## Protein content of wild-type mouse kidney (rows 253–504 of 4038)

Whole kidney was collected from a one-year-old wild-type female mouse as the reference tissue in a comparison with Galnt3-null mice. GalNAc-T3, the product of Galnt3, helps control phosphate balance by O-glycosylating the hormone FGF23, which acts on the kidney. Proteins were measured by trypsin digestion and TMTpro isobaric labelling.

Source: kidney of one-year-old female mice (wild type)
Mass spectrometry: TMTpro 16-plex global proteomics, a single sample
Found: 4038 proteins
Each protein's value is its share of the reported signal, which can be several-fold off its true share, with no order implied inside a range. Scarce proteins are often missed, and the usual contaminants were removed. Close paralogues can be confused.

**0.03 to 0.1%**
Abat
Abcg2
Abhd14b
Acad10
Ace
Acnat1
Acot13
Acot2
Acox2
Actn1
Acy1
Adh5
Ahcyl1
Ak2
Ak3
Aldh1a1
Aldh3a2
Alpl
Amacr
Ank1
Anxa2
Anxa4
Anxa5
Anxa7
Ap2a1
Ap2a2
Apeh
Apoa4
Arhgdia
Arpc2
Asl
Atad3a
Atp6v0d1
Atp6v1c1
Blvrb
Bsnd
Cand1
Canx
Cap1
Capn2
Cct2
Cct3
Cct4
Cct5
Cct6a
Cct7
Cct8
Ces1c
Cfl1
Chchd3
Chdh
Cisd1
Clic1
Clic4
Clybl
Col6a1
Copa
Copg1
Cotl1
Cox5a
Cox6c
Cp
Cpt1a
Crat
Crot
Cryzl2
Csad
Ctnna1
Cyc1
Dab2
Dctn1
Ddt
Ddx3x
Dhrs4
Dmgdh
Dnm1l
Dpep1
Dstn
Ech1
Eci1
Eci2
Eef1g
Ehd1
Ehd4
Eif3a
Eif4a1
Epb41l3
Eprs1
Erlin2
Esd
Fahd1
Fahd2a
Fbn1
Fga
Fgb
Fgg
Fn1
Galm
Gcdh
Glul
Gnb2
Got1
Gpd2
Grpel1
Gsn
Gss
Gsta3
Gsta4
Gstk1
Gstm5
Gstp1
Gstt2
Gstz1
H2ac20
H2ax
H3c1
Hibadh
Hibch
Hmgb1
Hmgcl
Hnrnpab
Hnrnpc
Hnrnpd
Hnrnpk
Hnrnpm
Hpd
Hpx
Hsd17b10
Hsd3b4
Hspa1a
Hspa4l
Hyou1
Igkc
Itgb1
Itpr1
Kmo
Kng1
Krt18
Krt7
Kyat3
Lamb1
Lmnb2
Lonp1
Lrpap1
Lta4h
Macf1
Mccc1
Mep1a
Miox
Mmut
Mpc2
Mpp1
Msra
Mtco2
Mug1
Myh10
Myl6
Mylk
Myo1c
Nampt
Nceh1
Ndrg1
Ndufa12
Ndufa5
Ndufa7
Ndufa8
Ndufa9
Ndufab1
Ndufb5
Ndufs2
Ndufs3
Ndufs4
Ndufs6
Ndufv2
Nid1
Nit2
Npl
Npm1
Nudt19
Opa1
Pabpc1
Paics
Papss2
Pcbp1
Pdia4
Pdia6
Pebp1
Pecr
Pfn1
Pgd
Pgm1
Pipox
Plpbp
Pls1
Pls3
Ppa2
Ppib
Ppp2r1a
Prdx3
Prdx6
Prodh
Psap
Psma4
Ester hydrolase C11orf54 homolog (Q91V76)
Rab11b
Rab7a
Rack1
Rap1b
Rdx
Rnh1
Rplp0
Rpn1
Rps27a
Rps3
Rps4x
Rsu1
S100a11
Sardh
Serpina3k
Serpinc1
Sfpq
Shmt2
Slc22a8
Slc25a11
Slc25a4
Slc3a2
Slc4a1
Slc4a4
Slc6a19
Snx6
Spr
Sqor
St13
Stip1
Taldo1
Tcp1
Thnsl2
Tln2
Tpm3
Tpmt
Trap1
Tuba4a
Txn
Ugp2
Ugt3a2
Uqcrb
Uqcrfs1
Vdac3
Vps35
Wdr1
Xpnpep1
Ywhaq